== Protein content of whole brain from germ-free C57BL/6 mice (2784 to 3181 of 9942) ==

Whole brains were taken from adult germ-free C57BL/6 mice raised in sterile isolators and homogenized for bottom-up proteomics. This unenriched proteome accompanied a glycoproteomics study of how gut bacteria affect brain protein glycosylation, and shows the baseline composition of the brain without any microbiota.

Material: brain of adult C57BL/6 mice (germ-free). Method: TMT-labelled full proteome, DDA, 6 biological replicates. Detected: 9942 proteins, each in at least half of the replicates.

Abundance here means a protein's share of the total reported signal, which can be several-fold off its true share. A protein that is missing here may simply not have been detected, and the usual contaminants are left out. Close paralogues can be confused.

Protein GOLM2 (Golm2): 52 ppm; Trafficking protein particle complex subunit 14 (Trappc14): 52 ppm; Ubiquitin-like modifier-activating enzyme ATG7 (Atg7): 52 ppm; E3 ubiquitin-protein ligase RNF123 (Rnf123): 52 ppm; LIM and senescent cell antigen-like-containing domain protein 1 (Lims1): 52 ppm; LYR motif-containing protein 4 (Lyrm4): 52 ppm; Ethanolamine-phosphate phospho-lyase (Etnppl): 52 ppm; Atlastin-2 (Atl2): 52 ppm; OCIA domain-containing protein 2 (Ociad2): 52 ppm; Rho-related GTP-binding protein RhoG (Rhog): 52 ppm; Protocadherin 9 (Pcdh9): 52 ppm; GPI-anchor transamidase component PIGT (Pigt): 52 ppm; Eukaryotic translation initiation factor 3 subunit K (Eif3k): 52 ppm; Calcium uniporter protein, mitochondrial (Mcu): 52 ppm; Neuroblastoma-amplified sequence (Nbas): 52 ppm; GRB10-interacting GYF protein 2 (Gigyf2): 52 ppm; Zinc transporter ZIP6 (Slc39a6): 52 ppm; 5'-3' exoribonuclease 2 (Xrn2): 52 ppm; Reticulon-4 receptor-like 2 (Rtn4rl2): 52 ppm.
Proteasome subunit alpha type-5 (Psma5): 52 ppm; Protein-glutamine gamma-glutamyltransferase 2 (Tgm2): 52 ppm; CCHC-type zinc finger nucleic acid binding protein (Cnbp): 52 ppm; RAS guanyl-releasing protein 2 (Rasgrp2): 52 ppm; AP-3 complex subunit beta-1 (Ap3b1): 52 ppm; Protein LSM14 homolog A (Lsm14a): 52 ppm; Zinc finger RNA-binding protein 2 (Zfr2): 52 ppm; Kinesin-associated protein 3 (Kifap3): 52 ppm; Fragile X messenger ribonucleoprotein 1 (Fmr1): 52 ppm; Jupiter microtubule associated homolog 1 (Jpt1): 52 ppm; Proteasomal ubiquitin receptor ADRM1 (Adrm1): 52 ppm; DNA repair nuclease/redox regulator APEX1 (Apex1): 51 ppm; Ubiquitin recognition factor in ER-associated degradation protein 1 (Ufd1): 51 ppm; Large ribosomal subunit protein eL14 (Rpl14): 51 ppm; Target of Myb1 membrane trafficking protein (Tom1): 51 ppm; Bone morphogenetic protein receptor type-2 (Bmpr2): 51 ppm; RUN domain-containing protein 3A (Rundc3a): 51 ppm; NADH dehydrogenase [ubiquinone] 1 beta subcomplex subunit 8, mitochondrial (Ndufb8): 51 ppm; Cytoplasmic dynein 2 heavy chain 1 (Dync2h1): 51 ppm.
2-oxoisovalerate dehydrogenase subunit alpha, mitochondrial (Bckdha): 51 ppm; Teneurin-1 (Tenm1): 51 ppm; Armadillo repeat-containing protein 1 (Armc1): 51 ppm; Methionine aminopeptidase 1 (Metap1): 51 ppm; Double zinc ribbon and ankyrin repeat-containing protein 1 (Dzank1): 51 ppm; Serine/threonine-protein kinase OSR1 (Oxsr1): 51 ppm; Peptidyl-prolyl cis-trans isomerase FKBP2 (Fkbp2): 51 ppm; 6-phosphogluconolactonase (Pgls): 51 ppm; Acetoacetyl-CoA synthetase (Aacs): 51 ppm; Aromatic-L-amino-acid decarboxylase (Ddc): 51 ppm; Putative monooxygenase p33MONOX (P33monox): 51 ppm; Na(+)/H(+) exchange regulatory cofactor NHE-RF2 (Nherf2): 51 ppm; Rab5 GDP/GTP exchange factor (Rabgef1): 51 ppm; Complex I intermediate-associated protein 30, mitochondrial (Ndufaf1): 51 ppm; Mitochondrial inner membrane m-AAA protease component paraplegin (Spg7): 51 ppm; Monocarboxylate transporter 1 (Slc16a1): 51 ppm; Trafficking protein particle complex subunit 12 (Trappc12): 51 ppm; NAD(P)H dehydrogenase [quinone] 1 (Nqo1): 51 ppm; ATP synthase F(0) complex subunit k, mitochondrial (Atp5mk): 51 ppm.
Elongation factor Ts, mitochondrial (Tsfm): 51 ppm; PDZ domain-containing protein GIPC1 (Gipc1): 51 ppm; TBC1 domain family member 17 (Tbc1d17): 51 ppm; Protein BRICK1 (Brk1): 50 ppm; U4/U6.U5 tri-snRNP-associated protein 1 (Sart1): 50 ppm; Alanine aminotransferase 1 (Gpt): 50 ppm; La-related protein 7 (Larp7): 50 ppm; Nucleoside diphosphate kinase 3 (Nme3): 50 ppm; Splicing factor 45 (Rbm17): 50 ppm; Zinc finger CCCH domain-containing protein 18 (Zc3h18): 50 ppm; 1-phosphatidylinositol 4,5-bisphosphate phosphodiesterase delta-1 (Plcd1): 50 ppm; Oxaloacetate tautomerase FAHD1, mitochondrial (Fahd1): 50 ppm; Translocation protein SEC62 (Sec62): 50 ppm; RNA-binding Raly-like protein (Ralyl): 50 ppm; Leukocyte surface antigen CD47 (Cd47): 50 ppm; Ribosome-recycling factor, mitochondrial (Mrrf): 50 ppm; Protein phosphatase 1F (Ppm1f): 50 ppm; CCR4-NOT transcription complex subunit 3 (Cnot3): 50 ppm; Ankyrin repeat and MYND domain-containing protein 2 (Ankmy2): 50 ppm.
Cation-independent mannose-6-phosphate receptor (Igf2r): 50 ppm; E3 ubiquitin-protein ligase BRE1B (Rnf40): 50 ppm; Sulfite oxidase, mitochondrial (Suox): 50 ppm; RELT-like protein 2 (Rell2): 50 ppm; Phosphatidate cytidylyltransferase 1 (Cds1): 50 ppm; Tubulin-specific chaperone E (Tbce): 50 ppm; Thymocyte nuclear protein 1 (Thyn1): 50 ppm; Serine/threonine-protein kinase 32C (Stk32c): 50 ppm; Junctophilin-1 (Jph1): 50 ppm; SAM and SH3 domain-containing protein 1 (Sash1): 50 ppm; ERI1 exoribonuclease 3 (Eri3): 50 ppm; Receptor-type tyrosine-protein phosphatase alpha (Ptpra): 50 ppm; SH2/SH3 adapter protein Nck1 (Nck1): 50 ppm; Nuclear pore complex protein Nup155 (Nup155): 50 ppm; Creatine kinase M-type (Ckm): 50 ppm; Gamma-glutamylcyclotransferase (Ggct): 50 ppm; DENN domain-containing protein 4B (Dennd4b): 50 ppm; Arylsulfatase A (Arsa): 50 ppm; Vesicle transport protein USE1 (Use1): 50 ppm.
Serine/threonine-protein kinase STK11 (Stk11): 50 ppm; Eukaryotic peptide chain release factor subunit 1 (Etf1): 50 ppm; Glypican-1 (Gpc1): 50 ppm; Glutamate carboxypeptidase 2 (Folh1): 50 ppm; KH domain-containing RNA-binding protein QKI (Qki): 50 ppm; Ras-related protein Rab-9A (Rab9a): 49 ppm; Vacuolar protein sorting-associated protein VTA1 homolog (Vta1): 49 ppm; Tyrosine-protein kinase Mer (Mertk): 49 ppm; Hyaluronan and proteoglycan link protein 4 (Hapln4): 49 ppm; Plastin-1 (Pls1): 49 ppm; Pterin-4-alpha-carbinolamine dehydratase (Pcbd1): 49 ppm; Transmembrane emp24 domain-containing protein 2 (Tmed2): 49 ppm; N-chimaerin (Chn1): 49 ppm; Tropomodulin-1 (Tmod1): 49 ppm; E3 ubiquitin-protein ligase RNF14 (Rnf14): 49 ppm; Protein PALS1 (Pals1): 49 ppm; Cytosolic 5'-nucleotidase 3A (Nt5c3a): 49 ppm; Adapter Sh3bgrl (Sh3bgrl): 49 ppm; SH3 and PX domain-containing protein 2A (Sh3pxd2a): 49 ppm.
Enoyl-[acyl-carrier-protein] reductase, mitochondrial (Mecr): 49 ppm; Tyrosine-protein kinase CSK (Csk): 49 ppm; TATA element modulatory factor (Tmf1): 49 ppm; A-type voltage-gated potassium channel KCND2 (Kcnd2): 49 ppm; Spondin-1 (Spon1): 49 ppm; [Pyruvate dehydrogenase [acetyl-transferring]]-phosphatase 1, mitochondrial (Pdp1): 49 ppm; Transient receptor potential cation channel, subfamily M, member 3 (Trpm3): 49 ppm; Protein DEK (Dek): 49 ppm; Serine/threonine-protein phosphatase CPPED1 (Cpped1): 49 ppm; Serine hydrolase RBBP9 (Rbbp9): 49 ppm; Potassium voltage-gated channel subfamily KQT member 2 (Kcnq2): 49 ppm; Queuosine 5'-phosphate N-glycosylase/hydrolase (QNG1): 49 ppm; Glutamate receptor-interacting protein 1 (Grip1): 49 ppm; Serine/threonine-protein kinase PRP4 homolog (Prp4k): 49 ppm; Mannose-6-phosphate isomerase (Mpi): 49 ppm; Golgi reassembly-stacking protein 2 (Gorasp2): 49 ppm; Triokinase/FMN cyclase (Tkfc): 49 ppm; Ephrin type-B receptor 2 (Ephb2): 49 ppm; Mitochondrial potassium channel (Ccdc51): 49 ppm.
ER membrane protein complex subunit 8 (Emc8): 49 ppm; Protein kinase C and casein kinase II substrate protein 3 (Pacsin3): 49 ppm; Ubiquitin carboxyl-terminal hydrolase 46 (Usp46): 48 ppm; UMP-CMP kinase 2, mitochondrial (Cmpk2): 48 ppm; Death-associated protein kinase 1 (Dapk1): 48 ppm; Superkiller complex protein 3 (Skic3): 48 ppm; Small ribosomal subunit protein mS22 (Mrps22): 48 ppm; PDZ domain-containing protein 8 (Pdzd8): 48 ppm; Histone-binding protein RBBP4 (Rbbp4): 48 ppm; Calcium uptake protein 1, mitochondrial (Micu1): 48 ppm; Golgin subfamily A member 2 (Golga2): 48 ppm; Large ribosomal subunit protein mL37 (Mrpl37): 48 ppm; Bromodomain-containing protein 4 (Brd4): 48 ppm; Armadillo repeat-containing protein 10 (Armc10): 48 ppm; Casein kinase I isoform alpha (Csnk1a1): 48 ppm; Endothelial differentiation-related factor 1 (Edf1): 48 ppm; Dual specificity mitogen-activated protein kinase kinase 7 (Map2k7): 48 ppm; Protein argonaute-1 (Ago1): 48 ppm; Protein disulfide-isomerase TMX3 (Tmx3): 48 ppm.
Glutathione hydrolase 7 (Ggt7): 48 ppm; 11-beta-hydroxysteroid dehydrogenase 1 (Hsd11b1): 48 ppm; Pleckstrin homology domain-containing family D member 1 (Plekhd1): 48 ppm; Katanin p80 WD40 repeat-containing subunit B1 (Katnb1): 48 ppm; Iron-sulfur cluster transfer protein NUBPL (Nubpl): 48 ppm; Methylthioribose-1-phosphate isomerase (Mri1): 48 ppm; Integrin alpha-1 (Itga1): 48 ppm; Nuclear pore complex protein Nup107 (Nup107): 48 ppm; Mechanosensitive cation channel TMEM63B (Tmem63b): 48 ppm; WD repeat-containing protein 13 (Wdr13): 48 ppm; Polymerase delta-interacting protein 3 (Poldip3): 48 ppm; Small ribosomal subunit protein eS12 (Rps12): 48 ppm; S-methyl-5'-thioadenosine phosphorylase (Mtap): 48 ppm; Serine/threonine-protein kinase LMTK3 (Lmtk3): 48 ppm; THO complex subunit 2 (Thoc2): 48 ppm; Mitochondrial import receptor subunit TOM40 homolog (Tomm40): 48 ppm; Mitogen-activated protein kinase kinase kinase kinase 4 (Map4k4): 48 ppm; Ras-related protein Rab-27B (Rab27b): 48 ppm; Diacylglycerol kinase theta (Dgkq): 48 ppm.
EH domain-containing protein 2 (Ehd2): 48 ppm; Prostaglandin-H2 D-isomerase (Ptgds): 48 ppm; Autophagy-related protein 16-1 (Atg16l1): 48 ppm; Shootin-1 (Shtn1): 48 ppm; Nuclear pore complex protein Nup153 (Nup153): 48 ppm; Glutathione peroxidase 1 (Gpx1): 48 ppm; Protocadherin Fat 2 (Fat2): 47 ppm; Rho family-interacting cell polarization regulator 1 (Ripor1): 47 ppm; Palmitoyltransferase ZDHHC5 (Zdhhc5): 47 ppm; Dual specificity mitogen-activated protein kinase kinase 2 (Map2k2): 47 ppm; Transcription elongation factor A (SII)-like 6 (Tceal6): 47 ppm; Serine/threonine-protein phosphatase 6 regulatory subunit 3 (Ppp6r3): 47 ppm; Glutamate receptor 4 (Gria4): 47 ppm; Leucine-rich repeat-containing protein 4B (Lrrc4b): 47 ppm; Cap-specific mRNA (nucleoside-2'-O-)-methyltransferase 1 (Cmtr1): 47 ppm; SLIT and NTRK-like protein 5 (Slitrk5): 47 ppm; Gamma-2-syntrophin (Sntg2): 47 ppm; Tubulin beta-6 chain (Tubb6): 47 ppm; SH2 domain-containing protein 5 (Sh2d5): 47 ppm.
Actin-binding LIM protein 3 (Ablim3): 47 ppm; Phosphatidylinositol 3,4,5-trisphosphate 3-phosphatase and dual-specificity protein phosphatase PTEN (Pten): 47 ppm; RNA cytidine acetyltransferase (Nat10): 47 ppm; Palmdelphin (Palmd): 47 ppm; Ubiquitin carboxyl-terminal hydrolase 11 (Usp11): 47 ppm; Sodium-dependent phosphate transporter 1 (Slc20a1): 47 ppm; Proteasome subunit beta type-3 (Psmb3): 47 ppm; Protein shisa-6 (Shisa6): 47 ppm; N-terminal kinase-like protein (Scyl1): 47 ppm; Glycerophosphocholine phosphodiesterase GPCPD1 (Gpcpd1): 47 ppm; Evolutionarily conserved signaling intermediate in Toll pathway, mitochondrial (Ecsit): 47 ppm; Pyridoxal phosphate homeostasis protein (Plpbp): 47 ppm; Integrin beta-8 (Itgb8): 47 ppm; G-protein coupled receptor-associated sorting protein 1 (Gprasp1): 47 ppm; SEC14-like protein 2 (Sec14l2): 47 ppm; Protocadherin gamma C3 (Pcdhgc3): 47 ppm; DnaJ homolog subfamily B member 14 (Dnajb14): 47 ppm; Voltage-dependent L-type calcium channel subunit alpha-1C (Cacna1c): 47 ppm; Pleiotropic regulator 1 (Plrg1): 47 ppm.
Craniofacial development protein 1 (Cfdp1): 47 ppm; Ras-related GTP-binding protein B (Rragb): 47 ppm; Caveolae-associated protein 1 (Cavin1): 47 ppm; Ephrin type-B receptor 3 (Ephb3): 47 ppm; Low molecular weight phosphotyrosine protein phosphatase (Acp1): 47 ppm; Peroxisomal biogenesis factor 19 (Pex19): 47 ppm; Tectonin beta-propeller repeat-containing 2 (Tecpr2): 47 ppm; Ras-related protein M-Ras (Mras): 47 ppm; Chromosome alignment-maintaining phosphoprotein 1 (Champ1): 47 ppm; cAMP-dependent protein kinase type I-beta regulatory subunit (Prkar1b): 47 ppm; FAS-associated factor 2 (Faf2): 46 ppm; Vesicular glutamate transporter 2 (Slc17a6): 46 ppm; Proton-coupled zinc antiporter SLC30A1 (Slc30a1): 46 ppm; Bis(5'-nucleosyl)-tetraphosphatase [asymmetrical] (Nudt2): 46 ppm; Protein phosphatase 1 regulatory subunit 29 (Elfn2): 46 ppm; Pre-mRNA-processing factor 40 homolog A (Prpf40a): 46 ppm; Monoacylglycerol lipase ABHD6 (Abhd6): 46 ppm; Protein turtle homolog B (Igsf9b): 46 ppm; Ras GTPase-activating protein-binding protein 1 (G3bp1): 46 ppm.
3',5'-cyclic-AMP phosphodiesterase 4A (Pde4a): 46 ppm; Nucleosome assembly protein 1-like 1 (Nap1l1): 46 ppm; Sister chromatid cohesion protein PDS5 homolog A (Pds5a): 46 ppm; Transmembrane 9 superfamily member 3 (Tm9sf3): 46 ppm; 3',5'-cyclic-AMP phosphodiesterase 4D (Pde4d): 46 ppm; Coiled-coil domain-containing protein 91 (Ccdc91): 46 ppm; Phosphatidate cytidylyltransferase 2 (Cds2): 46 ppm; Serine/threonine-protein kinase LMTK2 (Lmtk2): 46 ppm; Noelin-3 (Olfm3): 46 ppm; Epidermal growth factor receptor (Egfr): 46 ppm; High affinity cAMP-specific and IBMX-insensitive 3',5'-cyclic phosphodiesterase 8A (Pde8a): 46 ppm; Arginine and glutamate-rich protein 1 (Arglu1): 46 ppm; Contactin-4 (Cntn4): 46 ppm; Eukaryotic translation initiation factor 2B, subunit 3 (Eif2b3): 46 ppm; Disintegrin and metalloproteinase domain-containing protein 10 (Adam10): 46 ppm; DnaJ homolog subfamily C member 10 (Dnajc10): 46 ppm; Receptor-type tyrosine-protein phosphatase-like N (Ptprn): 46 ppm; 1-acyl-sn-glycerol-3-phosphate acyltransferase alpha (Agpat1): 46 ppm; Mitochondrial nicotinamide adenine dinucleotide transporter SLC25A51 (Slc25a51): 46 ppm.
Leucine-rich repeat transmembrane neuronal protein 4 (Lrrtm4): 46 ppm; eEF1A lysine and N-terminal methyltransferase (Mettl13): 46 ppm; Tudor and KH domain-containing protein (Tdrkh): 46 ppm; Hsp90 co-chaperone Cdc37-like 1 (Cdc37l1): 46 ppm; Fatty-acid amide hydrolase 1 (Faah): 46 ppm; Catenin alpha-3 (Ctnna3): 46 ppm; BUB3-interacting and GLEBS motif-containing protein ZNF207 (Znf207): 46 ppm; Superkiller complex protein 2 (Skic2): 46 ppm; Small acidic protein (Smap): 45 ppm; Acid-sensing ion channel 1 (Asic1): 45 ppm; Torsin-1A-interacting protein 1 (Tor1aip1): 45 ppm; Beta-2-syntrophin (Sntb2): 45 ppm; Dehydrogenase/reductase SDR family member 7B (Dhrs7b): 45 ppm; Nuclease EXOG, mitochondrial (Exog): 45 ppm; Disintegrin and metalloproteinase domain-containing protein 11 (Adam11): 45 ppm; Coronin-6 (Coro6): 45 ppm; Copine-3 (Cpne3): 45 ppm; Mitogen-activated protein kinase kinase kinase 5 (Map3k5): 45 ppm; Cystathionine beta-synthase (Cbs): 45 ppm.
Syntaxin-7 (Stx7): 45 ppm; Synemin (Synm): 45 ppm; RING finger protein 141 (Rnf141): 45 ppm; Rab GTPase-binding effector protein 2 (Rabep2): 45 ppm; Small ribosomal subunit protein mS29 (Dap3): 45 ppm; V-type proton ATPase subunit S1 (Atp6ap1): 45 ppm; Density-regulated protein (Denr): 45 ppm; Phosphofurin acidic cluster sorting protein 2 (Pacs2): 45 ppm; Ceruloplasmin (Cp): 45 ppm; ATPase GET3 (Get3): 45 ppm; Protein FAM81A (Fam81a): 45 ppm; mRNA (2'-O-methyladenosine-N(6)-)-methyltransferase (Pcif1): 45 ppm; Cilia- and flagella-associated protein 36 (Cfap36): 45 ppm; RILP-like protein 1 (Rilpl1): 45 ppm; Long-chain-fatty-acid--CoA ligase 5 (Acsl5): 45 ppm; Metallothionein-3 (Mt3): 45 ppm; Signal transducer and activator of transcription 3 (Stat3): 45 ppm; PITH domain-containing protein 1 (Pithd1): 45 ppm; Arginine-hydroxylase NDUFAF5, mitochondrial (Ndufaf5): 45 ppm.
Polyadenylate-binding protein 2 (Pabpn1): 45 ppm; MYG1 exonuclease (Myg1): 45 ppm; 1,5-anhydro-D-fructose reductase (Akr1e2): 45 ppm; Endoplasmic reticulum resident protein 29 (Erp29): 45 ppm; Mitotic checkpoint protein BUB3 (Bub3): 44 ppm; Endoribonuclease LACTB2 (Lactb2): 44 ppm; Eukaryotic translation initiation factor 3 subunit G (Eif3g): 44 ppm; Beta-enolase (Eno3): 44 ppm; Acyl-CoA-binding domain-containing protein 5 (Acbd5): 44 ppm; RAB7A-interacting MON1-CCZ1 complex subunit 1 (Rimoc1): 44 ppm; Exportin-5 (Xpo5): 44 ppm; Spliceosome-associated protein CWC15 homolog (Cwc15): 44 ppm; Epimerase family protein SDR39U1 (Sdr39u1): 44 ppm; Protein mago nashi homolog (Magoh): 44 ppm; Protein NDRG3 (Ndrg3): 44 ppm; Adenylosuccinate synthetase isozyme 1 (Adss1): 44 ppm; Ribosome quality control complex subunit NEMF (Nemf): 44 ppm; Serine/threonine-protein kinase A-Raf (Araf): 44 ppm; 5'-3' exoribonuclease 1 (Xrn1): 44 ppm.
Muscleblind-like protein 2 (Mbnl2): 44 ppm; Arf-GAP with GTPase, ANK repeat and PH domain-containing protein 1 (Agap1): 44 ppm; 3'-5' RNA helicase YTHDC2 (Ythdc2): 44 ppm; Malignant T-cell-amplified sequence 1 (Mcts1): 44 ppm; Sodium channel regulatory subunit beta-4 (Scn4b): 44 ppm; BAI1-associated protein 3 (Baiap3): 44 ppm; Nuclear pore complex protein Nup133 (Nup133): 44 ppm; G-protein coupled receptor-associated sorting protein 2 (Gprasp2): 44 ppm; Histone-lysine N-methyltransferase SETD7 (Setd7): 44 ppm; Ubiquitin-conjugating enzyme E2 Z (Ube2z): 44 ppm; NEDD4-like E3 ubiquitin-protein ligase WWP1 (Wwp1): 44 ppm; ADP-ribosylation factor-like protein 8A (Arl8a): 44 ppm; Symplekin (Sympk): 44 ppm; E3 ubiquitin-protein ligase CBL (Cbl): 44 ppm; Leucine-rich repeat protein SHOC-2 (Shoc2): 44 ppm; Homer protein homolog 2 (Homer2): 44 ppm; Glutamate--cysteine ligase catalytic subunit (Gclc): 44 ppm; Stromal interaction molecule 2 (Stim2): 44 ppm; Bromodomain PHD finger transcription factor (Bptf): 44 ppm.
Protein FAM171A2 (Fam171a2): 44 ppm; ATP-dependent zinc metalloprotease YME1L1 (Yme1l1): 44 ppm; Gasdermin-E (Gsdme): 44 ppm; Microtubule-associated serine/threonine-protein kinase 3 (Mast3): 44 ppm; Tetratricopeptide repeat protein 19, mitochondrial (Ttc19): 44 ppm; Translin-associated protein X (Tsnax): 44 ppm; Dipeptidyl peptidase 9 (Dpp9): 44 ppm; Inosine triphosphate pyrophosphatase (Itpa): 44 ppm; ProSAAS (Pcsk1n): 44 ppm; Activity-dependent neuroprotector homeobox protein (Adnp): 44 ppm; Plasminogen (Plg): 43 ppm; Large ribosomal subunit protein uL15 (Rpl27a): 43 ppm; Cerebellin-1 (Cbln1): 43 ppm; BSD domain-containing protein 1 (Bsdc1): 43 ppm; Tensin-3 (Tns3): 43 ppm; Transient receptor potential cation channel subfamily V member 2 (Trpv2): 43 ppm; Ran-binding protein 6 (Ranbp6): 43 ppm; Rho guanine nucleotide exchange factor 18 (Arhgef18): 43 ppm; UPF3 regulator of nonsense transcripts homolog B (yeast) (Upf3b): 43 ppm.
Anion exchange protein 3 (Slc4a3): 43 ppm; Inner nuclear membrane protein Man1 (Lemd3): 43 ppm; Charged multivesicular body protein 5 (Chmp5): 43 ppm; Very low-density lipoprotein receptor (Vldlr): 43 ppm; Gamma-tubulin complex component 3 (Tubgcp3): 43 ppm; Nuclear receptor coactivator 7 (Ncoa7): 43 ppm; Vacuolar-sorting protein SNF8 (Snf8): 43 ppm; Uridine 5'-monophosphate synthase (Umps): 43 ppm; Tetraspanin-7 (Tspan7): 43 ppm; Acyl-CoA:lysophosphatidylglycerol acyltransferase 1 (Lpgat1): 43 ppm; Vitamin D-binding protein (Gc): 43 ppm; eIF5-mimic protein 1 (Bzw2): 43 ppm; E3 ubiquitin-protein ligase RBX1 (Rbx1): 43 ppm; Exocyst complex component 6 (Exoc6): 43 ppm; Mannose-1-phosphate guanylyltransferase regulatory subunit alpha (Gmppa): 43 ppm; Proline-rich 36 (Prr36): 43 ppm; COP9 signalosome complex subunit 8 (Cops8): 43 ppm; A kinase (PRKA) anchor protein 6 (Akap6): 43 ppm; Vacuolar protein sorting-associated protein 4B (Vps4b): 43 ppm.
Transmembrane protein 11, mitochondrial (Tmem11): 43 ppm; Dihydroorotate dehydrogenase (quinone), mitochondrial (Dhodh): 43 ppm; Coiled-coil domain-containing protein 124 (Ccdc124): 43 ppm; Phospholipid-transporting ATPase IB (Atp8a2): 43 ppm; 5'-AMP-activated protein kinase catalytic subunit alpha-2 (Prkaa2): 43 ppm; Tumor protein p63-regulated gene 1-like protein (Tprg1l): 43 ppm; Protein CLEC16A (Clec16a): 43 ppm; Melanoma-associated antigen D1 (Maged1): 43 ppm; Spermidine synthase (Srm): 43 ppm; Protein phosphatase 1 regulatory subunit 37 (Ppp1r37): 43 ppm; [Pyruvate dehydrogenase (acetyl-transferring)] kinase isozyme 1, mitochondrial (Pdk1): 43 ppm; FAST kinase domain-containing protein 4 (Tbrg4): 43 ppm; Far upstream element (FUSE)-binding protein 3 (Fubp3): 43 ppm; Protein cordon-bleu (Cobl): 43 ppm; Testis-specific Y-encoded-like protein 4 (Tspyl4): 43 ppm; Arginyl-tRNA--protein transferase 1 (Ate1): 43 ppm; Membrane-associated phosphatidylinositol transfer protein 3 (Pitpnm3): 43 ppm; Immunoglobulin superfamily member 21 (Igsf21): 43 ppm; Endoplasmic reticulum metallopeptidase 1 (Ermp1): 43 ppm.
Ankyrin repeat and SAM domain-containing protein 1A (Anks1a): 43 ppm; Trafficking protein particle complex subunit 3 (Trappc3): 42 ppm; Protein transport protein Sec61 subunit beta (Sec61b): 42 ppm; Receptor-type tyrosine-protein phosphatase F (Ptprf): 42 ppm; Phosphatidylinositol 4-kinase type 2-alpha (Pi4k2a): 42 ppm; GATOR2 complex protein MIOS (Mios): 42 ppm; Alanine aminotransferase 2 (Gpt2): 42 ppm; Coiled-coil domain-containing protein 90B, mitochondrial (Ccdc90b): 42 ppm; SH2B adapter protein 1 (Sh2b1): 42 ppm; KN motif and ankyrin repeat domain-containing protein 4 (Kank4): 42 ppm; Small nuclear ribonucleoprotein-associated protein B (Snrpb): 42 ppm; Selenocysteine-specific elongation factor (Eefsec): 42 ppm; Delphilin (Grid2ip): 42 ppm; Serine/threonine-protein kinase 25 (Stk25): 42 ppm; Glutamate--cysteine ligase regulatory subunit (Gclm): 42 ppm; Quinone oxidoreductase-like protein 1 (Cryzl1): 42 ppm; Nectin-1 (Nectin1): 42 ppm; Heterogeneous nuclear ribonucleoprotein H2 (Hnrnph2): 42 ppm.